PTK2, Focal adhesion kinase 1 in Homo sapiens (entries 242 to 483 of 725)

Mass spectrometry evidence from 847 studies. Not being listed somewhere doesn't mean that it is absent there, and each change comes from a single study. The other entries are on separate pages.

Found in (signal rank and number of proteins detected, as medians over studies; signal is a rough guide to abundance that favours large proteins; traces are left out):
retinal pigment epithelium  no. 2300 of 7100 (1 study)
neuroblastoma cells  no. 1700 of 3800 (1 study)
HUVEC-CS cells  no. 2100 of 5900 (1 study)
metastatic tumor  no. 1200 of 2100 (1 study)
hCMEC/D3 cells  no. 2000 of 5500 (2 studies, 1800 to 2300)
dental pulp stem cells  no. 1800 of 4400 (1 study)
iPSC-derived myoblasts  no. 2100 of 5700 (1 study)
iPS cells  no. 1700 of 3800 (4 studies, 1500 to 2000)
MFM223 and MDA-MB-231 cells  no. 2300 of 6900 (1 study)
induced hepatocytes  no. 2100 of 5900 (1 study)
neural progenitor cells  no. 2200 of 6500 (4 studies, 1300 to 2900)
osteoblasts  no. 2300 of 7100 (1 study)
WM239A cells  no. 2300 of 7200 (1 study)
SaOS-2 cells  no. 2300 of 7000 (1 study)
PeTa cells  no. 1700 of 3700 (1 study)
Calu-3 cells (Homo sapiens with Severe acute respiratory syndrome coronavirus 2)  no. 2400 of 7400 (4 studies, 850 to 2500)
ovarian tumor  no. 2400 of 7300 (3 studies, 1900 to 2800)
HFF-1 cells  no. 2300 of 7200 (2 studies, 2300 to 2400)
H226 cells  no. 1600 of 3100 (1 study)
DKFZ-BT66 cells  no. 2100 of 5700 (1 study)
SCaBER cells  no. 2000 of 5400 (1 study)
Panc-1 cells  no. 2200 of 6600 (5 studies, 990 to 2800)
iPSC-derived retinal pigment epithelium  no. 2400 of 7600 (1 study)
pelvis bone marrow  no. 2100 of 5500 (1 study)
frontal cortex  no. 1700 of 3900 (4 studies, 1600 to 2300)
luminal progenitor cells  no. 2100 of 5800 (1 study)
iPSC-derived midbrain progenitor cells  no. 2300 of 6700 (1 study)
temporal lobe  no. 1700 of 3800 (1 study)
meninges  no. 1600 of 3100 (1 study)
MO3.13 cells  no. 1600 of 3200 (1 study)
white matter  no. 2000 of 5200 (2 studies, 2000 to 2100)
Burkitt lymphoma tumor  no. 2000 of 4900 (1 study)
MCF-7 cells  no. 2200 of 5900 (23 studies, middle half 1700 to 2600)
2-cell embryo  no. 2200 of 6100 (1 study)
esophagus  no. 2200 of 5800 (3 studies, 1900 to 3100)
KGN cells  no. 1800 of 3800 (2 studies, 1700 to 1800)
cancer cell lines  no. 2400 of 6900 (2 studies, 1700 to 3100)
temporal cortex  no. 2000 of 4800 (2 studies, 1800 to 2200)
iPSC-derived cortical neurons  no. 2100 of 5500 (2 studies, 1900 to 2400)
NALM-6 cells  no. 2600 of 8100 (1 study)
bronchial epithelial cells  no. 2000 of 4600 (2 studies, 1500 to 2400)
NLF cells  no. 1700 of 3600 (1 study)
patient-derived tumoroids  no. 2400 of 6600 (1 study)
HaCaT cells  no. 2400 of 7100 (4 studies, 1800 to 2700)
451Lu cells  no. 1800 of 4000 (1 study)
Hep3B2.1-7 cells  no. 2400 of 6600 (1 study)
A549 cells (Homo sapiens with Severe acute respiratory syndrome coronavirus 2)  no. 1900 of 4100 (4 studies, 1000 to 2100)
KG-1 cells  no. 2300 of 6000 (1 study)
occipital artery  no. 1900 of 4200 (1 study)
LGG275 astrocytoma cells  no. 2100 of 5300 (1 study)
DLD-1 cells  no. 2600 of 7800 (4 studies, 1900 to 3300)
melanoma  no. 2500 of 7400 (2 studies, 2200 to 2800)
Merkel cell carcinoma xenograft tumor (Homo sapiens with Mus musculus)  no. 3000 of 11000 (1 study)
HT-1080 cells  no. 2700 of 8500 (2 studies, 2500 to 3000)
cerebral cortex  no. 2200 of 5500 (4 studies, 1200 to 2400)
kidney  no. 2000 of 4500 (3 studies, 1900 to 2200)
TIG-3 cells  no. 2400 of 6700 (1 study)
cardiac fibroblasts  no. 1900 of 3900 (1 study)
colorectal adenoma  no. 2400 of 6300 (2 studies, 2100 to 2600)
medulla oblongata  no. 1600 of 2900 (1 study)
infrarenal aorta  no. 1400 of 2300 (1 study)
differentiated neurons  no. 1700 of 3200 (1 study)
HPNE cells  no. 2100 of 4900 (1 study)
MDA-MB-468 cells  no. 2500 of 6700 (3 studies, 2100 to 3600)
carotid atherosclerotic plaque  no. 2000 of 4400 (1 study)
breast  no. 2400 of 6600 (2 studies, 2400 to 2500)
gingival fibroblasts (Homo sapiens with Human alphaherpesvirus 1)  no. 2200 of 5200 (1 study)
iPSC-derived cardiomyocytes  no. 2400 of 6400 (4 studies, 1500 to 3500)
cerebral organoids  no. 2400 of 6100 (7 studies, 1300 to 3100)
Calu-3 cells  no. 2600 of 7400 (2 studies, 2400 to 2800)
paraganglioma  no. 1800 of 3500 (1 study)
bladder cancer cell lines  no. 2100 of 4900 (1 study)
N/TERT keratinocytes  no. 2100 of 4700 (1 study)
synovial fibroblasts  no. 1900 of 4100 (2 studies, 1200 to 2600)
HFFF-TERT fibroblasts (Homo sapiens with human cytomegalovirus)  no. 2300 of 5800 (1 study)
WaGa cells (Homo sapiens with Merkel cell polyomavirus)  no. 2000 of 4200 (1 study)
substantia nigra  no. 2200 of 5000 (2 studies, 1700 to 2600)
ERα-CALUX cells  no. 2100 of 4700 (1 study)
NCI-H292 cells  no. 2400 of 6000 (1 study)
pancreatic stroma  no. 2200 of 5300 (1 study)
kidney cortex  no. 2400 of 6200 (1 study)
prostate cancer cells  no. 2800 of 8400 (2 studies, 2600 to 3000)
JSQ-3 cells  no. 1800 of 3300 (1 study)
DAOY cells  no. 2400 of 5900 (2 studies, 2100 to 2700)
PNT1A cells  no. 2200 of 5300 (1 study)
fibroblasts  no. 2600 of 7000 (4 studies, 1200 to 4000)
pheochromocytoma cells  no. 1900 of 3600 (1 study)
peripheral blood mononuclear cells  no. 2500 of 6300 (3 studies, 1300 to 3600)
heart left ventricle  no. 2600 of 6800 (2 studies, 2400 to 2700)
SK-OV-3 cells  no. 2100 of 4400 (4 studies, 650 to 2500)
dermal fibroblasts  no. 2400 of 5800 (7 studies, 1500 to 4000)
parietal cortex  no. 1900 of 3700 (1 study)
SEM cells  no. 2800 of 8100 (1 study)
brain organoids (Homo sapiens with Oropouche virus)  no. 2300 of 5200 (1 study)
left ventricle myocardium  no. 1700 of 2800 (1 study)
astrocytes (Homo sapiens with Severe acute respiratory syndrome coronavirus 2)  no. 2400 of 5600 (1 study)
C-28/I2 cells  no. 2000 of 3800 (1 study)
hippocampus  no. 2100 of 4200 (3 studies, 1300 to 2500)
craniopharyngioma  no. 2300 of 5300 (1 study)
Capan-2 cells  no. 2200 of 4900 (1 study)
coronary artery smooth muscle cells  no. 1900 of 3600 (2 studies, 1700 to 2200)
granulosa cells  no. 2400 of 5700 (1 study)
ABC-1 cells  no. 1800 of 3300 (1 study)
SCC61 cells  no. 1800 of 3300 (1 study)
Ishikawa cells  no. 2600 of 6800 (1 study)
embryoid bodies  no. 2700 of 7200 (1 study)
KM12C cells  no. 2700 of 6800 (1 study)
RD cells  no. 2800 of 7700 (2 studies, 2500 to 3100)
SK-N-BE(2)-C cells  no. 2200 of 4700 (1 study)
GP2d cells  no. 2600 of 6200 (1 study)
Caco-2 cells  no. 2500 of 6000 (4 studies, 2000 to 2800)
astrocytes (Homo sapiens with Human immunodeficiency virus 1 with Severe acute respiratory syndrome coronavirus 2)  no. 2400 of 5600 (1 study)
trophectoderm-like cells  no. 3000 of 8600 (1 study)
nasal epithelium ALI culture (Homo sapiens with Severe acute respiratory syndrome coronavirus 2)  no. 2100 of 4300 (1 study)
intestinal epithelial cell monolayers  no. 2400 of 5500 (1 study)
Patu-T cells  no. 1700 of 2800 (1 study)
BE(2)-C cells  no. 2400 of 5400 (2 studies, 1300 to 3600)
HSC-6 cells  no. 1900 of 3200 (1 study)
nasal epithelium ALI culture  no. 2200 of 4300 (1 study)
valve interstitial cells  no. 2900 of 7600 (1 study)
H9 embryonic stem cells  no. 2200 of 4600 (1 study)
thoracic aorta  no. 2700 of 6800 (1 study)
Caco-2 cells (Homo sapiens with Severe acute respiratory syndrome coronavirus 2)  no. 2800 of 7400 (1 study)
fibroblasts (Homo sapiens with Human betaherpesvirus 5)  no. 2700 of 6900 (1 study)
pancreatic cancer cell lines  no. 2000 of 3500 (1 study)
entorhinal cortex  no. 2300 of 4800 (1 study)
anus  no. 1700 of 2600 (1 study)
pericytes  no. 2700 of 6500 (1 study)
glioblastoma tumor  no. 1900 of 3100 (1 study)
Huh7 cells  no. 2900 of 7600 (7 studies, 2200 to 3600)
neural stem cell spheroids  no. 1700 of 2600 (1 study)
right atrium  no. 2400 of 5200 (2 studies, 2100 to 2800)
22Rv1 cells  no. 2600 of 6000 (5 studies, 1800 to 3800)
premotor cortex  no. 2100 of 3700 (1 study)
BJ-5ta cells  no. 2700 of 6400 (1 study)
ventricular zone  no. 1700 of 2600 (1 study)
HEK293T cells  no. 2800 of 6700 (24 studies, middle half 2500 to 3100)
VCaP cells  no. 2700 of 6300 (2 studies, 2600 to 2800)
hepatic stellate cells  no. 2700 of 6400 (1 study)
cultured cancer cells  no. 3100 of 8300 (1 study)
pluripotent stem cells  no. 2600 of 5600 (1 study)
LNCaP cells  no. 2700 of 6300 (5 studies, 2500 to 3500)
prostate cancer organoids  no. 2900 of 7100 (1 study)
NCI-H2030 cells  no. 2600 of 5600 (2 studies, 2000 to 3100)
PEO1 cells  no. 2700 of 6300 (1 study)
Huh7 cells (Homo sapiens with SARS coronavirus)  no. 2800 of 6500 (1 study)
placental villi (Homo sapiens with Zika virus)  no. 2000 of 3200 (1 study)
MIA PaCa-2 cells  no. 2700 of 6100 (7 studies, 1600 to 3800)
foreskin fibroblasts  no. 2400 of 4900 (2 studies, 1600 to 3200)
colorectal tumor  no. 2700 of 6100 (3 studies, 1500 to 3100)
MKL-1 cells (Homo sapiens with Merkel cell polyomavirus)  no. 2200 of 3900 (1 study)
AC16 cells (Homo sapiens with Severe acute respiratory syndrome coronavirus 2)  no. 2300 of 4400 (1 study)
THP-1 macrophages  no. 2900 of 7100 (1 study)
HepG2 cells  no. 2900 of 7200 (15 studies, middle half 2700 to 3400)
keratinocytes  no. 2200 of 4200 (5 studies, 1900 to 2500)
iPSC-derived macrophages  no. 3000 of 7200 (2 studies, 2500 to 3400)
SNU-423 cells  no. 2800 of 6600 (1 study)
K562 cells  no. 2800 of 6200 (19 studies, middle half 2200 to 3200)
colon mucosa  no. 2500 of 4900 (1 study)
143B cells  no. 2400 of 4500 (1 study)
cerebellum  no. 2000 of 3300 (1 study)
alveolar type 2 epithelial cells  no. 1800 of 2600 (1 study)
enteroids  no. 2800 of 6300 (1 study)
iPSC-derived astrocytes  no. 2900 of 6800 (4 studies, 2100 to 4600)
aortic valve  no. 2200 of 3800 (1 study)
HEL92.1.7 cells  no. 2700 of 5800 (1 study)
NCI-H1650 cells  no. 2000 of 3300 (1 study)
high-grade glioma  no. 2400 of 4600 (1 study)
pancreatic stellate cells  no. 2300 of 4200 (1 study)
occipital cortex  no. 2200 of 3800 (1 study)
choroid plexus organoids  no. 2800 of 6300 (1 study)
gastric cancer cell lines  no. 3100 of 7500 (1 study)
pleura  no. 2700 of 5500 (1 study)
HFF-1 cells (Homo sapiens with Human betaherpesvirus 5)  no. 2500 of 5100 (1 study)
SW480 cells  no. 3100 of 7400 (4 studies, 1100 to 4500)
HEK293T cells (Homo sapiens with Severe acute respiratory syndrome coronavirus 2)  no. 2600 of 5200 (1 study)
primary hepatocytes  no. 2600 of 5400 (2 studies, 1800 to 3500)
SK-BR-3 cells  no. 2700 of 5600 (1 study)
OV231 cells  no. 3100 of 7200 (1 study)
A375 cells  no. 2800 of 6000 (12 studies, middle half 2400 to 3000)
bone marrow mesenchymal stromal cells  no. 2800 of 5800 (1 study)
kidney organoids  no. 2300 of 3800 (2 studies, 2000 to 2600)
stem cell-derived cardiomyocyte aggregates  no. 2300 of 4000 (1 study)
SQ20B cells  no. 2100 of 3200 (1 study)
teratoma  no. 2200 of 3400 (1 study)
HD-MB03 cells  no. 2400 of 4300 (2 studies, 1900 to 3000)
skeletal muscle fibers  no. 2100 of 3200 (1 study)
liver  no. 2600 of 5000 (12 studies, middle half 2200 to 3000)
lung adenocarcinoma cells  no. 3100 of 7100 (2 studies, 2400 to 3800)
blastocyst  no. 2800 of 5800 (1 study)
Ewing sarcoma cells  no. 3200 of 7300 (1 study)
pericytes (Homo sapiens with Human immunodeficiency virus 1 with Severe acute respiratory syndrome coronavirus 2)  no. 3000 of 6500 (1 study)
left ventricle  no. 2800 of 5600 (4 studies, 2500 to 3300)
cartilage chondrocytes  no. 2100 of 3100 (1 study)
skin tumor  no. 3000 of 6500 (1 study)
A375R cells  no. 2800 of 5600 (1 study)
iPSC-derived dopaminergic neurons  no. 3500 of 8800 (1 study)
WPMY-1 cells  no. 2100 of 3100 (1 study)
left atrium  no. 2700 of 5300 (1 study)
telencephalic organoids  no. 2900 of 5900 (1 study)
skin fibroblasts  no. 2400 of 4100 (5 studies, 1400 to 4100)
skin  no. 2700 of 5200 (3 studies)
MNT-1 cells  no. 2900 of 5800 (2 studies, 2200 to 3600)
lung tumor  no. 2900 of 5700 (4 studies, 2100 to 3200)
skeletal muscle myotubes  no. 2200 of 3300 (1 study)
temporal artery  no. 2500 of 4200 (1 study)
pancreas  no. 3100 of 6300 (2 studies, 2300 to 3800)
colon goblet cells  no. 3200 of 6800 (1 study)
H4 cells  no. 2800 of 5100 (1 study)
BeWo b30 cells  no. 2200 of 3400 (1 study)
ChiPS4 cells  no. 2400 of 3900 (1 study)
HCT-15 cells  no. 3000 of 5900 (2 studies, 2800 to 3200)
SW620 cells  no. 3200 of 6800 (3 studies, 2300 to 3400)
THP-1 macrophages (Homo sapiens with Vaccinia virus)  no. 3300 of 7200 (1 study)
metastatic pancreatic ductal adenocarcinoma tumor  no. 3300 of 7000 (1 study)
proximal tubular epithelial cells  no. 3100 of 6400 (1 study)
head and neck squamous cell carcinoma tumor  no. 3800 of 9200 (1 study)
A431 cells  no. 3500 of 8000 (2 studies, 2900 to 4100)
Tig120 fibroblasts  no. 2300 of 3500 (1 study)
293T cells (Homo sapiens with Severe acute respiratory syndrome coronavirus 2)  no. 3400 of 7600 (1 study)
293T cells  no. 3400 of 7600 (1 study)
skin organoid epidermis  no. 3300 of 7100 (1 study)
urinary bladder  no. 2700 of 4600 (1 study)
A431/CCKBR cells  no. 2400 of 3500 (1 study)
Flp-In T-REx 293 cells  no. 3600 of 8300 (1 study)
pericytes (Homo sapiens with Severe acute respiratory syndrome coronavirus 2)  no. 3200 of 6500 (1 study)
liver spheroids  no. 3100 of 5900 (1 study)
myoblasts  no. 2300 of 3400 (1 study)
colon organoids  no. 2300 of 3300 (3 studies, 1500 to 2800)
1BR3-hTERT cells  no. 3500 of 7400 (1 study)
tonsil  no. 2900 of 5000 (1 study)
MDA-MB-415 cells  no. 2600 of 4000 (1 study)
HEK293 cells  no. 3500 of 7200 (22 studies, middle half 3000 to 4200)
mesenchymal stem cells  no. 3400 of 6900 (2 studies, 2300 to 4500)
colon  no. 2800 of 4800 (3 studies, 2500 to 3500)
diffuse intrinsic pontine glioma cells  no. 2600 of 4100 (1 study)
oral squamous cell carcinoma  no. 2800 of 4600 (1 study)
Ramos cells  no. 3400 of 6700 (2 studies, 2900 to 3900)
Huh7 cells (Homo sapiens with Severe acute respiratory syndrome coronavirus 2)  no. 3600 of 7600 (1 study)
LNCaP AI cells  no. 3400 of 6700 (1 study)
T-REx-293 cells  no. 4000 of 8900 (1 study)
QBI-293 cells  no. 3500 of 7000 (1 study)